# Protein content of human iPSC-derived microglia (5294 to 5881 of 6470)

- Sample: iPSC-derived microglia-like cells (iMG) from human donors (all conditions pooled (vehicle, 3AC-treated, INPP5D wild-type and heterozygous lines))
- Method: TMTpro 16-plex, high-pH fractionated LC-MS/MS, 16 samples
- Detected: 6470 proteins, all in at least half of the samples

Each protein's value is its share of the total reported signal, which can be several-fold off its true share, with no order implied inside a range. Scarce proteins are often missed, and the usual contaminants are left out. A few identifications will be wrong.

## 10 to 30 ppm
ABCD2; ABRAXAS1; ABT1; ACTG1; ADCK5; AFG2B; AGAP2; ALDH1A2; ALDH1L2; ALKBH4; ALKBH5; ANGEL2; ANKRD11; ANKRD27; ANKZF1; APBA1; ARAP3.
ARFIP2; ARHGAP15; ARHGEF18; ARL15; ASF1A; ATG101; ATG2A; ATG4B; ATP8A1; ATXN1L; ATXN7; AUH; AURKB; BANP; BAP1; BAZ2A; BAZ2B.
BCL7C; BCS1L; BICRA; BLOC1S4; BPGM; BPHL; BRD9; BUB1B; C15orf40; C4orf29; CAAP1; CABLES1; CACUL1; CAMKK1; CAPN15; CASS4; CCDC127.
CCDC134; CCDC174; CCDC51; CD163L1; CD1B; CDK19; CDK4; CDK9; CDKN1B; CEMIP2; CFDP1; CFL2; CHD7; CIR1; CLEC11A; CLK3; CMTM6.
CNRIP1; COA4; COPRS; CPEB4; CPTP; CTDSP1; CTNNA2; CYTH2; D2HGDH; DCLK2; DCP2; DCUN1D3; DDA1; DDX52; DDX59; DERPC; DGCR8.
DGKQ; DHRS3; DHRS7B; DHX34; DIPK2A; DISC1; DNAJB4; DNAJC16; DNAJC19; DOCK1; DPYSL4; DTX2; EBNA1BP2; EHBP1; EIF4EBP2; ELP4; ENO2.
ENTR1; ERCC6; ETNK1; ETV3; EXOG; EYA3; FBLN1; FBP1; FBXO3; FBXO44; FGFR1OP2; FGL2; FHIT; FHL1; FHL2; FMC1; FMN1.
FN3K; FNDC3B; FOXO3; FSAF1; FTSJ1; GFER; GFM2; GNAO1; GNPDA2; GNPTG; GOLGA1; GPN1; GSK3B; GSTCD; HACE1; HAX1; HERC3.
HERPUD1; HGSNAT; HMG20A; HOMER1; HOMER3; HSP90AB2P; HTRA2; HYCC2; IDNK; IDS; IFIT1; IGF2BP2; IL10RB; IL3RA; IMP3; INPP4B; IRAK2.
ISG15; ISG20L2; ITM2C; JMJD1C; KATNA1; KDM2B; KDM3A; KIAA1191; KIF23; KIF2C; KSR1; L3MBTL3; LAMA1; LENG1; LMBRD1; LPCAT4; LRP10.
LRRC8A; LSM8; LTB4R; LYSMD2; MACC1; MAN2B2; MAP2K3; MAP3K11; MAP4K2; MARCHF1; MARK3; MARS2; MAU2; MB; MBIP; MCEE; MCOLN1.
MED13; MGAT5; MINDY1; MINDY3; MLF2; MMP9; MRPL28; MRPL46; MRPS11; MRPS26; MRPS30; MTA3; MX2; MXRA7; NAA30; NDUFAF5; NDUFAF6.
NEB; NECTIN2; NEFH; NES; NFATC1; NHEJ1; NME1; NMRAL1; NMRK1; NOL12; NOL8; NOM1; NOP16; NPRL2; NR2C2; ODF2; OGFOD1.
OLFML3; ORC1; ORC4; OTUD7B; OXNAD1; P2RX7; P4HA2; P4HTM; PAFAH1B2; PALS2; PARP2; PDE1B; PFKFB4; PHF10; PHYH; PHYHD1; PI4K2B.
PI4KB; PIAS2; PIAS4; PKD2; PLK1; PNO1; POLE; POLR3B; POLR3H; POMGNT1; POP7; PPIAL4A; PPP2R5B; PRMT2; PTAFR; PTPMT1; PTPN13.
PUM2; PVR; PYCR1; QPCTL; RAB11FIP4; RAB33B; RAB43; RBL2; RBMS1; RCHY1; RCOR3; RECQL4; RECQL5; REEP6; RELL1; REPIN1; RETN.
RETREG3; RHOB; RHOC; RHOQ; RIC1; RLIG1; RNASEH2C; RNF13; RNF139; ROGDI; RPAP1; RPS29; RSRC1; SAMD1; SAMD9L; SBF2; SCAP.
SDHAF3; SENP6; SERINC3; SFXN5; SHCBP1; SIGLEC9; SLC15A3; SLC19A1; SLC30A5; SLC38A1; SLC39A11; SLC5A3; SLX9; SMG6; SMPD4; SNRK; SNRNP48.
SNX15; SOS2; SOWAHD; SPIRE1; SRGAP1; SSH2; ST6GAL1; STAMBPL1; STAU2; STING1; STK17B; STX16; STXBP5; SUFU; SUZ12; TAF2; TAF3.
TAF5L; TAF6L; TANK; TBC1D7; TGS1; THAP12; THNSL1; TIMP1; TIPIN; TM7SF2; TMCO3; TMEM106B; TMEM131L; TMEM259; TMEM9B; TNFAIP3; TNFAIP8L1.
TOPBP1; TP53BP2; TRAF7; TRAPPC13; TRERF1; TRIM24; TRIP13; TRMT61A; TSPAN33; TTC13; TTC14; TTF1; TTK; TUBB4A; TUBG1; TXNDC9; UAP1.
UBAC2; UBN1; UBN2; UBR3; UQCR10; URB2; UXS1; VPS13D; VWA5A; WAC; WDR45B; WHAMM; WRAP53; XPA; YIF1B; ZBTB7B; ZCCHC9.
ZEB1; ZFAND1; ZFAND3; ZFY; ZNF217; ZNF281; ZNF428.

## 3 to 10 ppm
ABCC5; ACTMAP; ADAM8; AFF1; AFMID; ANAPC10; ANXA3; AP3M2; AP5B1; APOBEC3B; ARHGAP21; ARL14EP; ARSD; ASS1; ATRN; BCOR; BOLA1; C1orf122; C1orf52; C20orf112; CARD16; CASC5.
CBX4; CBX6; CCND3; CD86; CEBPG; CERS4; CHCHD5; CIT; CKAP2; CKAP4; CLASRP; CLEC4A; CPNE8; CTIF; CUL7; CWC25; CXCL16; DDX60L; DGCR6L; DLG1; DNAAF5; DNAJB5.
DPH2; DSCC1; DUS3L; DUSP7; EEF1AKMT1; EFCAB14; EIF4E2; EPHB2; FAM117A; FAM185A; FAM193A; FAM20C; FBXO22; FHIP2B; GASK1B; GEMIN2; GGT7; GK2; GLCE; GMEB1; GMPR; GNL2.
GPATCH1; GPATCH4; GPS2; GRK3; GTF2H2; GTF2H3; GTF2H4; GYS2; HAUS5; HAUS6; HEATR6; HMG20B; HNRNPCL3; HSPA1L; HTRA1; IFIT3; ING5; INTS15; INTS5; IRF9; ITFG1; ITFG2.
ITGB3; JDP2; KCTD9; KHDRBS2; KIF16B; KIF20A; KLHDC4; KLHL9; KNL1; KTI12; LRIF1; MAF1; MALSU1; MED25; MED27; MED30; MED4; MED6; MEGF9; METTL2B; MICA; MRPS36.
MSL1; MTFP1; MUL1; MYH11; MYH3; N4BP2L2; NARF; NCAPD3; NEDD9; NFRKB; NKAP; NKIRAS1; NUF2; ORC3; PAXIP1; PDK2; PET117; PEX3; PIH1D1; PIK3CA; PJA2; PLEKHA5.
PLEKHJ1; PLXND1; POFUT2; POLE4; PPIP5K1; PPP1R14B; PRR14; PTDSS2; PUSL1; PYCR3; PYGO2; R3HCC1; RALGAPA1; RCCD1; RGPD8; RNF146; RRAS2; RRP36; SELENOW; SENP1; SEPTIN8; SIK2.
SIRT6; SLC12A4; SLC22A18; SLC25A25; SLC25A46; SLC2A3; SMAD9; SMARCAL1; SMYD3; SP4; SPECC1L; SPHK2; SPTY2D1; ST13P5; STARD3NL; STAT4; STK17A; STX10; SZT2; TADA1; TAF10; TAGAP.
TANGO6; TASOR2; TBC1D2; TBC1D8B; TCEAL1; TENT2; TFDP1; TLR6; TMA16; TMC8; TMEM154; TMEM209; TNK2; TRANK1; TRIM44; TRPS1; TSEN34; TTI2; TYMS; UBE3B; UBL7; UNK.
UPRT; VAMP4; WRN; ZBTB11; ZBTB33; ZBTB48; ZC3H12D; ZNF668; ZRSR2.